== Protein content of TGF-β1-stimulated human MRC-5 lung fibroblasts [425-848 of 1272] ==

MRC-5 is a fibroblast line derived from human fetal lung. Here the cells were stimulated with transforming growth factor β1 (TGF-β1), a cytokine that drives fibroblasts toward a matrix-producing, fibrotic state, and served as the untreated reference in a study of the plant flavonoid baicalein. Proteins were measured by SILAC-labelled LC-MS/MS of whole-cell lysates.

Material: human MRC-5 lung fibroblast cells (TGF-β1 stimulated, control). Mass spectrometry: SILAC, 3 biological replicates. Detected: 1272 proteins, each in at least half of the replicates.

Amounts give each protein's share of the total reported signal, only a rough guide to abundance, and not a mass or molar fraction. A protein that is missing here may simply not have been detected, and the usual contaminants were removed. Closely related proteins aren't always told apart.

gene_name	description	abundance (ppm)	found_in
PSMB6	Proteasome subunit beta type-6	190	3/3
SNRPD3	Small nuclear ribonucleoprotein Sm D3	190	3/3
SEC13	Protein SEC13 homolog	190	3/3
EIF4H	Eukaryotic translation initiation factor 4H	190	3/3
VPS35	Vacuolar protein sorting-associated protein 35	180	3/3
RPS19	Small ribosomal subunit protein eS19	180	3/3
ALDH2	Aldehyde dehydrogenase, mitochondrial	180	3/3
RBMX/RBMXL1	RNA-binding motif protein, X chromosome	180	3/3
RPL17	Large ribosomal subunit protein uL22	180	3/3
ITGA2	Integrin alpha-2	180	3/3
RPL10A	Large ribosomal subunit protein uL1	180	3/3
COMT	Catechol O-methyltransferase	180	3/3
PHB2	Prohibitin-2	180	3/3
MARCKS	Myristoylated alanine-rich C-kinase substrate	180	3/3
PSME1	Proteasome activator complex subunit 1	180	3/3
COPB1	Coatomer subunit beta	180	3/3
LAMC1	Laminin subunit gamma-1	180	3/3
PCBP2	Poly(rC)-binding protein 2	180	3/3
COL18A1	Collagen alpha-1(XVIII) chain	180	3/3
RPL36AL/RPL36A	Ribosomal protein eL42-like	180	3/3
HMGA1	High mobility group protein HMG-I/HMG-Y	180	3/3
LRPAP1	Alpha-2-macroglobulin receptor-associated protein	180	3/3
RPS15A	Small ribosomal subunit protein uS8	170	3/3
PARK7	Parkinson disease protein 7	170	3/3
HM13	Signal peptide peptidase	170	3/3
RPS27L/RPS27	Ribosomal protein eS27-like	170	3/3
YARS1	Tyrosine--tRNA ligase, cytoplasmic	170	3/3
RARS1	Arginine--tRNA ligase, cytoplasmic	170	3/3
DYNLL1	Dynein light chain 1, cytoplasmic	170	3/3
RHOA	Transforming protein RhoA	170	3/3
CCT6A	T-complex protein 1 subunit zeta	170	3/3
TMED2	Transmembrane emp24 domain-containing protein 2	170	3/3
RPS21	Small ribosomal subunit protein eS21	170	3/3
DDX1	ATP-dependent RNA helicase DDX1	170	3/3
CCT4	T-complex protein 1 subunit delta	170	3/3
HSD17B4	Peroxisomal multifunctional enzyme type 2	170	3/3
MDH1	Malate dehydrogenase, cytoplasmic	170	3/3
NPEPPS	Puromycin-sensitive aminopeptidase	170	3/3
PSMC5	26S proteasome regulatory subunit 8	170	3/3
PEA15	Astrocytic phosphoprotein PEA-15	170	3/3
PSME2	Proteasome activator complex subunit 2	160	3/3
CTNNB1	Catenin beta-1	160	3/3
HP1BP3	Heterochromatin protein 1-binding protein 3	160	3/3
SPARC	SPARC	160	3/3
RPS24	Small ribosomal subunit protein eS24	160	3/3
THY1	Thy-1 membrane glycoprotein	160	3/3
IGFBP5	Insulin-like growth factor-binding protein 5	160	3/3
HADHA	Trifunctional enzyme subunit alpha, mitochondrial	160	3/3
KIF5B	Kinesin-1 heavy chain	160	3/3
IKBIP	Inhibitor of nuclear factor kappa-B kinase-interacting protein	160	3/3
PTK7	Inactive tyrosine-protein kinase 7	160	3/3
RPL32	Large ribosomal subunit protein eL32	160	3/3
B2M	Beta-2-microglobulin	160	3/3
PSMA7/PSMA8	Proteasome subunit alpha type-7	160	3/3
RPL13A	Large ribosomal subunit protein uL13	160	3/3
TPD52L2	Tumor protein D54	160	3/3
PSMA1	Proteasome subunit alpha type-1	160	3/3
STT3A	Dolichyl-diphosphooligosaccharide--protein glycosyltransferase subunit STT3A	160	3/3
XRCC6	X-ray repair cross-complementing protein 6	160	3/3
PSMD2	26S proteasome non-ATPase regulatory subunit 2	150	3/3
RPS16	Small ribosomal subunit protein uS9	150	3/3
CAPN1	Calpain-1 catalytic subunit	150	3/3
PXDN	Peroxidasin homolog	150	3/3
RCN3	Reticulocalbin-3	150	3/3
PEBP1	Phosphatidylethanolamine-binding protein 1	150	3/3
ARPC1B	Actin-related protein 2/3 complex subunit 1B	150	3/3
RPS28	Small ribosomal subunit protein eS28	150	3/3
CDV3	Protein CDV3 homolog	150	3/3
GREM1	Gremlin-1	150	3/3
LTBP4	Latent-transforming growth factor beta-binding protein 4	150	3/3
GNG12	Guanine nucleotide-binding protein G(I)/G(S)/G(O) subunit gamma-12	150	3/3
COL5A1	Collagen alpha-1(V) chain	150	3/3
ARHGAP1	Rho GTPase-activating protein 1	140	3/3
ARPC5	Actin-related protein 2/3 complex subunit 5	140	3/3
CAND1	Cullin-associated NEDD8-dissociated protein 1	140	3/3
SERPINE2	Glia-derived nexin	140	3/3
FAM114A1	Protein NOXP20	140	3/3
STIP1	Stress-induced-phosphoprotein 1	140	3/3
SERPINB6	Serpin B6	140	3/3
SRSF1	Serine/arginine-rich splicing factor 1	140	3/3
SCO1	Protein SCO1 homolog, mitochondrial	140	3/3
GLIPR2	Golgi-associated plant pathogenesis-related protein 1	140	3/3
EIF3A	Eukaryotic translation initiation factor 3 subunit A	140	3/3
MIF	Macrophage migration inhibitory factor	140	3/3
SRSF3	Serine/arginine-rich splicing factor 3	140	3/3
HK1	Hexokinase-1	140	3/3
ERP44	Endoplasmic reticulum resident protein 44	140	3/3
ST13/ST13P4/ST13P5	Hsc70-interacting protein	140	3/3
RAI14	Ankycorbin	140	3/3
HLA-B	HLA class I histocompatibility antigen, B alpha chain	130	3/3
ARL6IP5	PRA1 family protein 3	130	3/3
ENO2	Gamma-enolase	130	3/3
PHB1	Prohibitin 1	130	3/3
NID2	Nidogen-2	130	3/3
PSMC2	26S proteasome regulatory subunit 7	130	3/3
ATP5PO	ATP synthase peripheral stalk subunit OSCP, mitochondrial	130	3/3
SEC61A1	Protein transport protein Sec61 subunit alpha isoform 1	130	3/3
PTGR1	Prostaglandin reductase 1	130	3/3
CUTA	Protein CutA	130	3/3
PYGB	Glycogen phosphorylase, brain form	130	3/3
UBE2V1/UBE2V2	Ubiquitin-conjugating enzyme E2 variant 1	130	3/3
PSMC6	26S proteasome regulatory subunit 10B	130	3/3
NPTN	Neuroplastin	130	3/3
PSMA4	Proteasome subunit alpha type-4	130	3/3
TOR1AIP1	Torsin-1A-interacting protein 1	130	3/3
ESD	S-formylglutathione hydrolase	130	3/3
CSPG4	Chondroitin sulfate proteoglycan 4	130	3/3
SEC31A	Protein transport protein Sec31A	130	3/3
EIF2S1	Eukaryotic translation initiation factor 2 subunit 1	130	3/3
RPS10/RPS10P5	Small ribosomal subunit protein eS10	130	3/3
SH3BGRL	Adapter SH3BGRL	120	3/3
ITGAV	Integrin alpha-V	120	3/3
PARVA	Alpha-parvin	120	3/3
ARCN1	Coatomer subunit delta	120	3/3
SERBP1	SERPINE1 mRNA-binding protein 1	120	3/3
ARPC4	Actin-related protein 2/3 complex subunit 4	120	3/3
S100A13	Protein S100-A13	120	3/3
MACROH2A1	Core histone macro-H2A.1	120	3/3
TUFM	Elongation factor Tu, mitochondrial	120	3/3
VARS1	Valine--tRNA ligase	120	3/3
ITGA5	Integrin alpha-5	120	3/3
AKR1A1	Aldo-keto reductase family 1 member A1	120	3/3
GNS	N-acetylglucosamine-6-sulfatase	120	3/3
VAMP3	Vesicle-associated membrane protein 3	120	3/3
CLTA	Clathrin light chain A	120	3/3
TRIM28	Transcription intermediary factor 1-beta	120	3/3
SARS1	Serine--tRNA ligase, cytoplasmic	120	3/3
ESYT1	Extended synaptotagmin-1	120	3/3
CAMK2D	Calcium/calmodulin-dependent protein kinase type II subunit delta	110	3/3
MATR3	Matrin-3	110	3/3
PLOD3	Multifunctional procollagen lysine hydroxylase and glycosyltransferase LH3	110	3/3
XRCC5	X-ray repair cross-complementing protein 5	110	3/3
UBE2D2/UBE2D3	Ubiquitin-conjugating enzyme E2 D2	110	3/3
CHD4	Chromodomain-helicase-DNA-binding protein 4	110	3/3
HNRNPUL2	Heterogeneous nuclear ribonucleoprotein U-like protein 2	110	3/3
BCAP31	B-cell receptor-associated protein 31	110	3/3
MYO1B	Unconventional myosin-Ib	110	3/3
CCDC47	PAT complex subunit CCDC47	110	3/3
LPP	Lipoma-preferred partner	110	3/3
TWF2	Twinfilin-2	110	3/3
BAX	Apoptosis regulator BAX	110	3/3
NNMT	Nicotinamide N-methyltransferase	110	3/3
RPS25	Small ribosomal subunit protein eS25	110	3/3
ERH	Enhancer of rudimentary homolog	110	3/3
ARPC3	Actin-related protein 2/3 complex subunit 3	110	3/3
CTNND1	Catenin delta-1	110	3/3
MFGE8	Lactadherin	110	3/3
CCDC80	Coiled-coil domain-containing protein 80	110	2/3
RPL11	Large ribosomal subunit protein uL5	110	3/3
RPS20	Small ribosomal subunit protein uS10	110	3/3
PGM3	Phosphoacetylglucosamine mutase	110	3/3
SSB	Lupus La protein	110	3/3
RPS17	Small ribosomal subunit protein eS17	110	3/3
NEXN	Nexilin	110	3/3
MYADM	Myeloid-associated differentiation marker	110	3/3
TFPI2	Tissue factor pathway inhibitor 2	110	3/3
SNRPA	U1 small nuclear ribonucleoprotein A	100	3/3
PGLS	6-phosphogluconolactonase	100	3/3
SPCS2	Signal peptidase complex subunit 2	100	3/3
MARCKSL1	MARCKS-related protein	100	3/3
RPL37A	Large ribosomal subunit protein eL43	100	3/3
NAP1L1	Nucleosome assembly protein 1-like 1	100	3/3
RSU1	Ras suppressor protein 1	100	3/3
HADHB	Trifunctional enzyme subunit beta, mitochondrial	100	3/3
PSMB3	Proteasome subunit beta type-3	100	3/3
ILF3	Interleukin enhancer-binding factor 3	100	3/3
LMNB1	Lamin-B1	100	3/3
COPE	Coatomer subunit epsilon	100	3/3
DNAJB11	DnaJ homolog subfamily B member 11	100	3/3
HSPE1	10 kDa heat shock protein, mitochondrial	100	3/3
EIF3B	Eukaryotic translation initiation factor 3 subunit B	99	3/3
FH	Fumarate hydratase, mitochondrial	98	3/3
MLEC	Malectin	97	3/3
GAA	Lysosomal alpha-glucosidase	97	3/3
PXN	Paxillin	96	3/3
ANXA11	Annexin A11	96	3/3
TFG	Protein TFG	96	3/3
PGRMC1	Membrane-associated progesterone receptor component 1	95	3/3
YKT6	Synaptobrevin homolog YKT6	95	3/3
CDC37	Hsp90 co-chaperone Cdc37	95	3/3
LIMS1	LIM and senescent cell antigen-like-containing domain protein 1	95	3/3
DCTN1	Dynactin subunit 1	95	3/3
PICALM	Phosphatidylinositol-binding clathrin assembly protein	94	3/3
BLVRB	Flavin reductase (NADPH)	94	3/3
HNRNPR	Heterogeneous nuclear ribonucleoprotein R	93	3/3
IPO5	Importin-5	93	3/3
PRDX3	Thioredoxin-dependent peroxide reductase, mitochondrial	92	3/3
SLC2A3/SLC2A14	Solute carrier family 2, facilitated glucose transporter member 3	91	3/3
DBI	Acyl-CoA-binding protein	91	3/3
MAPK1	Mitogen-activated protein kinase 1	91	3/3
GOT2	Aspartate aminotransferase, mitochondrial	90	3/3
RAB14	Ras-related protein Rab-14	90	3/3
SRPRB	Signal recognition particle receptor subunit beta	90	3/3
NAGK	N-acetyl-D-glucosamine kinase	90	3/3
USP14	Ubiquitin carboxyl-terminal hydrolase 14	90	3/3
RPL29	Large ribosomal subunit protein eL29	90	3/3
U2AF1	Splicing factor U2AF 35 kDa subunit	90	3/3
ATP6V1B2	V-type proton ATPase subunit B, brain isoform	89	3/3
ALDH18A1	Delta-1-pyrroline-5-carboxylate synthase	88	3/3
DAD1	Dolichyl-diphosphooligosaccharide--protein glycosyltransferase subunit DAD1	88	3/3
HNRNPH3	Heterogeneous nuclear ribonucleoprotein H3	87	3/3
MGST1	Microsomal glutathione S-transferase 1	87	2/3
HTRA1	Serine protease HTRA1	87	3/3
CMPK1	UMP-CMP kinase	87	3/3
ALYREF	THO complex subunit 4	86	3/3
EHD1	EH domain-containing protein 1	86	3/3
PAFAH1B1	Platelet-activating factor acetylhydrolase IB subunit beta	86	3/3
APMAP	Adipocyte plasma membrane-associated protein	86	3/3
PSMA3	Proteasome subunit alpha type-3	85	3/3
RTCB	RNA-splicing ligase RtcB homolog	85	3/3
ILF2	Interleukin enhancer-binding factor 2	84	3/3
SNRPD2	Small nuclear ribonucleoprotein Sm D2	84	2/3
NF2	Merlin	84	2/3
ELAVL1	ELAV-like protein 1	84	3/3
SNRPF	Small nuclear ribonucleoprotein F	84	3/3
ATP5PD	ATP synthase peripheral stalk subunit d, mitochondrial	84	3/3
BANF1	Barrier-to-autointegration factor	83	3/3
LTBP2	Latent-transforming growth factor beta-binding protein 2	83	3/3
CTHRC1	Collagen triple helix repeat-containing protein 1	83	3/3
EIF2S3/EIF2S3B	Eukaryotic translation initiation factor 2 subunit 3	83	3/3
IGF2BP3	Insulin-like growth factor 2 mRNA-binding protein 3	83	3/3
MANF	Mesencephalic astrocyte-derived neurotrophic factor	83	3/3
HARS1	Histidine--tRNA ligase, cytoplasmic	83	3/3
PTPN1	Tyrosine-protein phosphatase non-receptor type 1	82	3/3
ATP1A1	Sodium/potassium-transporting ATPase subunit alpha-1	82	3/3
PSMC3	26S proteasome regulatory subunit 6A	82	3/3
AHCY	Adenosylhomocysteinase	82	3/3
PRNP	Major prion protein	82	3/3
LAMP2	Lysosome-associated membrane glycoprotein 2	82	3/3
RBM3	RNA-binding protein 3	81	3/3
TIMP3	Metalloproteinase inhibitor 3	81	3/3
PA2G4	Proliferation-associated protein 2G4	81	3/3
KHSRP	Far upstream element-binding protein 2	81	3/3
DYNC1I2	Cytoplasmic dynein 1 intermediate chain 2	80	3/3
ARL8A/ARL8B	ADP-ribosylation factor-like protein 8A	80	3/3
HEXA	Beta-hexosaminidase subunit alpha	80	3/3
COL15A1	Collagen alpha-1(XV) chain	79	3/3
EEA1	Early endosome antigen 1	79	3/3
ALDH9A1	4-trimethylaminobutyraldehyde dehydrogenase	79	3/3
PSMB5	Proteasome subunit beta type-5	79	3/3
HSPH1	Heat shock protein 105 kDa	79	3/3
FKBP3	Peptidyl-prolyl cis-trans isomerase FKBP3	79	3/3
EIF4A3	Eukaryotic initiation factor 4A-III	79	3/3
HNRNPH2	Heterogeneous nuclear ribonucleoprotein H2	78	3/3
SRSF2	Serine/arginine-rich splicing factor 2	78	3/3
EMD	Emerin	77	3/3
AIMP1	Aminoacyl tRNA synthase complex-interacting multifunctional protein 1	77	3/3
TMED7	Transmembrane emp24 domain-containing protein 7	77	3/3
SRI	Sorcin	76	3/3
PSMD11	26S proteasome non-ATPase regulatory subunit 11	76	3/3
EFEMP2	EGF-containing fibulin-like extracellular matrix protein 2	75	3/3
BID	BH3-interacting domain death agonist	75	3/3
TPBG	Trophoblast glycoprotein	75	3/3
HNRNPA0	Heterogeneous nuclear ribonucleoprotein A0	75	3/3
RPL26/RPL26L1	Large ribosomal subunit protein uL24	75	3/3
RAD23B	UV excision repair protein RAD23 homolog B	75	3/3
ATIC	Bifunctional purine biosynthesis protein ATIC	74	3/3
IGFBP7	Insulin-like growth factor-binding protein 7	73	3/3
PTGES3	Prostaglandin E synthase 3	73	3/3
ABCC1	Multidrug resistance-associated protein 1	73	3/3
PDLIM2	PDZ and LIM domain protein 2	73	3/3
EPHX1	Epoxide hydrolase 1	73	3/3
PTGS1	Prostaglandin G/H synthase 1	73	3/3
HDGF	Hepatoma-derived growth factor	72	3/3
PSMB1	Proteasome subunit beta type-1	72	3/3
CAPZA2	F-actin-capping protein subunit alpha-2	72	3/3
MTDH	Protein LYRIC	72	3/3
PSMB2	Proteasome subunit beta type-2	72	3/3
RPL35A	Large ribosomal subunit protein eL33	71	3/3
FBLN1	Fibulin-1	71	3/3
BAG2	BAG family molecular chaperone regulator 2	71	3/3
PRKAR2A	cAMP-dependent protein kinase type II-alpha regulatory subunit	71	3/3
RALA/RALB	Ras-related protein Ral-A	70	3/3
SELENBP1	Methanethiol oxidase	70	3/3
GBA1	Lysosomal acid glucosylceramidase	70	3/3
DCTN2	Dynactin subunit 2	70	3/3
ETF1	Eukaryotic peptide chain release factor subunit 1	70	3/3
TXNL1	Thioredoxin-like protein 1	69	3/3
CRIP2	Cysteine-rich protein 2	68	3/3
NSF	Vesicle-fusing ATPase	68	3/3
COL3A1	Collagen alpha-1(III) chain	68	3/3
USP5	Ubiquitin carboxyl-terminal hydrolase 5	68	3/3
REEP5	Receptor expression-enhancing protein 5	68	3/3
DDX3X	ATP-dependent RNA helicase DDX3X	67	3/3
MAPRE1	Microtubule-associated protein RP/EB family member 1	67	3/3
PDCD6IP	Programmed cell death 6-interacting protein	67	3/3
RBM14	RNA-binding protein 14	67	3/3
GLRX	Glutaredoxin-1	67	3/3
EIF2S2	Eukaryotic translation initiation factor 2 subunit 2	66	3/3
GLO1	Lactoylglutathione lyase	66	3/3
PFN2	Profilin-2	66	3/3
GALNT2	Polypeptide N-acetylgalactosaminyltransferase 2	66	3/3
EWSR1	RNA-binding protein EWS	66	3/3
TFRC	Transferrin receptor protein 1	66	3/3
NACA	Nascent polypeptide-associated complex subunit alpha	65	3/3
AIMP2	Aminoacyl tRNA synthase complex-interacting multifunctional protein 2	65	3/3
PGM1	Phosphoglucomutase-1	65	3/3
COL5A2	Collagen alpha-2(V) chain	65	3/3
SAR1A	Small COPII coat GTPase SAR1A	65	3/3
ACO1	Cytoplasmic aconitate hydratase	65	3/3
HNRNPF	Heterogeneous nuclear ribonucleoprotein F	65	2/3
UQCRC2	Cytochrome b-c1 complex subunit 2, mitochondrial	65	3/3
TWF1	Twinfilin-1	64	3/3
ERGIC1	Endoplasmic reticulum-Golgi intermediate compartment protein 1	64	2/3
APRT	Adenine phosphoribosyltransferase	64	3/3
EIF4G1	Eukaryotic translation initiation factor 4 gamma 1	64	3/3
SNX3	Sorting nexin-3	64	3/3
XPO7	Exportin-7	64	2/3
CNPY2	Protein canopy homolog 2	63	3/3
SPCS3	Signal peptidase complex subunit 3	63	3/3
RPS23	Small ribosomal subunit protein uS12	63	3/3
ATP5F1C	ATP synthase F(1) complex subunit gamma, mitochondrial	63	3/3
LAP3	Cytosol aminopeptidase	63	3/3
RPS15	Small ribosomal subunit protein uS19	63	2/3
TGFB1I1	Transforming growth factor beta-1-induced transcript 1 protein	63	3/3
PLAUR	Urokinase plasminogen activator surface receptor	62	3/3
ATP6V1A	V-type proton ATPase catalytic subunit A	62	3/3
AKR7A2	Aflatoxin B1 aldehyde reductase member 2	62	3/3
VAPA	Vesicle-associated membrane protein-associated protein A	62	3/3
PAFAH1B2	Platelet-activating factor acetylhydrolase IB subunit alpha2	61	3/3
RAB10	Ras-related protein Rab-10	60	2/3
SHMT2	Serine hydroxymethyltransferase, mitochondrial	60	3/3
CADM1	Cell adhesion molecule 1	60	3/3
HSD17B10	3-hydroxyacyl-CoA dehydrogenase type-2	59	3/3
PPP1R7	Protein phosphatase 1 regulatory subunit 7	59	3/3
NUMA1	Nuclear mitotic apparatus protein 1	59	3/3
NAP1L4	Nucleosome assembly protein 1-like 4	59	3/3
SLBP	Stem-loop histone mRNA binding protein	58	2/3
PHPT1	14 kDa phosphohistidine phosphatase	58	3/3
DYNC1LI2	Cytoplasmic dynein 1 light intermediate chain 2	58	3/3
NUCB2	Nucleobindin-2	58	3/3
G3BP1	Ras GTPase-activating protein-binding protein 1	58	3/3
WNT5A/WNT5B	Protein Wnt-5a	58	3/3
PRKCA	Protein kinase C alpha type	58	3/3
PRPS1/PRPS1L1	Ribose-phosphate pyrophosphokinase 1	58	3/3
PPP2CA/PPP2CB	Serine/threonine-protein phosphatase 2A catalytic subunit alpha isoform	57	3/3
KHDRBS1	KH domain-containing, RNA-binding, signal transduction-associated protein 1	57	3/3
IDH2	Isocitrate dehydrogenase [NADP], mitochondrial	57	3/3
RAB8A	Ras-related protein Rab-8A	57	3/3
ASNS	Asparagine synthetase [glutamine-hydrolyzing]	57	3/3
GRHPR	Glyoxylate reductase/hydroxypyruvate reductase	56	3/3
EIF3F	Eukaryotic translation initiation factor 3 subunit F	56	3/3
ERP29	Endoplasmic reticulum resident protein 29	56	3/3
PRPF19	Pre-mRNA-processing factor 19	56	3/3
PCMT1	Protein-L-isoaspartate(D-aspartate) O-methyltransferase	56	3/3
S100A10	Protein S100-A10	56	3/3
SSR1	Translocon-associated protein subunit alpha	55	3/3
CARS1	Cysteine--tRNA ligase, cytoplasmic	55	3/3
PDGFRB	Platelet-derived growth factor receptor beta	55	2/3
CRTAP	Cartilage-associated protein	55	3/3
PRCP	Lysosomal Pro-X carboxypeptidase	55	3/3
PSMC1	26S proteasome regulatory subunit 4	55	3/3
EIF3I	Eukaryotic translation initiation factor 3 subunit I	55	3/3
PRAF2	PRA1 family protein 2	55	3/3
IMPDH2	Inosine-5'-monophosphate dehydrogenase 2	54	3/3
LAMTOR1	Ragulator complex protein LAMTOR1	54	3/3
SLC25A24	Mitochondrial adenyl nucleotide antiporter SLC25A24	54	3/3
HINT1	Adenosine 5'-monophosphoramidase HINT1	54	3/3
LARS1	Leucine--tRNA ligase, cytoplasmic	54	3/3
TAF15	TATA-binding protein-associated factor 2N	54	3/3
PALM2AKAP2	PALM2-AKAP2 fusion protein	54	3/3
RNPEP	Aminopeptidase B	54	3/3
TXNDC17	Thioredoxin domain-containing protein 17	53	3/3
DECR1	2,4-dienoyl-CoA reductase [(3E)-enoyl-CoA-producing], mitochondrial	53	3/3
ARPC1A	Actin-related protein 2/3 complex subunit 1A	53	3/3
RUVBL2	RuvB-like 2	53	3/3
PSMB7	Proteasome subunit beta type-7	53	3/3
FKBP9	Peptidyl-prolyl cis-trans isomerase FKBP9	53	3/3
CTSA	Lysosomal protective protein	52	3/3
RCN2	Reticulocalbin-2	52	3/3
LMCD1	LIM and cysteine-rich domains protein 1	52	3/3
MAT2A	S-adenosylmethionine synthase isoform type-2	52	3/3
AK1	Adenylate kinase isoenzyme 1	52	3/3
TPP2	Tripeptidyl-peptidase 2	52	3/3
NANS	N-acetylneuraminate-9-phosphate synthase	52	3/3
SEL1L	Protein sel-1 homolog 1	52	3/3
LAMB1	Laminin subunit beta-1	52	3/3
OTUB1	Ubiquitin thioesterase OTUB1	51	3/3
PSMD3	26S proteasome non-ATPase regulatory subunit 3	51	3/3
TNPO1	Transportin-1	51	3/3
ATP5F1D	ATP synthase F(1) complex subunit delta, mitochondrial	51	2/3
CCN2	CCN family member 2	51	3/3
ITGA1	Integrin alpha-1	51	3/3
OSBP/OSBP2	Oxysterol-binding protein 1	51	3/3
PSMD12	26S proteasome non-ATPase regulatory subunit 12	51	3/3
GSR	Glutathione reductase, mitochondrial	50	3/3
RAP1A	Ras-related protein Rap-1A	50	3/3
PRRC1	Protein PRRC1	50	3/3
SUGT1	Protein SGT1 homolog	50	3/3
FLOT1	Flotillin-1	49	3/3
LIMA1	LIM domain and actin-binding protein 1	49	3/3
EIF6	Eukaryotic translation initiation factor 6	49	3/3
MXRA7	Matrix-remodeling-associated protein 7	49	3/3
TNKS1BP1	182 kDa tankyrase-1-binding protein	49	3/3
ELOB	Elongin-B	48	3/3
UCHL3	Ubiquitin carboxyl-terminal hydrolase isozyme L3	48	3/3
SEC61G	Protein transport protein Sec61 subunit gamma	48	2/3
KLC1	Kinesin light chain 1	48	3/3
UBE2L3/UBE2L5	Ubiquitin-conjugating enzyme E2 L3	48	3/3
MGST3	Glutathione S-transferase 3, mitochondrial	47	3/3
SRM	Spermidine synthase	47	3/3
GSTM2	Glutathione S-transferase Mu 2	47	3/3
SEC11A	Signal peptidase complex catalytic subunit SEC11A	47	3/3
GCN1	Stalled ribosome sensor GCN1	47	3/3
PSMD1	26S proteasome non-ATPase regulatory subunit 1	47	3/3
GNA11	Guanine nucleotide-binding protein subunit alpha-11	47	3/3
ARF6	ADP-ribosylation factor 6	47	3/3
PPA1	Inorganic pyrophosphatase	47	3/3
AP2M1	AP-2 complex subunit mu	47	3/3
RAB21	Ras-related protein Rab-21	46	3/3
CLU	Clusterin	46	3/3
DBNL	Drebrin-like protein	46	3/3
GOT1	Aspartate aminotransferase, cytoplasmic	46	3/3
SEC24D	Protein transport protein Sec24D	46	3/3
ERLIN2	Erlin-2	45	3/3
TRIOBP	TRIO and F-actin-binding protein	45	3/3
CPNE1	Copine-1	45	3/3
DLD	Dihydrolipoyl dehydrogenase, mitochondrial	45	2/3
GPX1	Glutathione peroxidase 1	45	3/3
ATP6V1G1	V-type proton ATPase subunit G 1	45	3/3
PDLIM5	PDZ and LIM domain protein 5	45	3/3
CTSZ	Cathepsin Z	45	3/3
RANBP1	Ran-specific GTPase-activating protein	45	3/3
CAPG	Macrophage-capping protein	45	3/3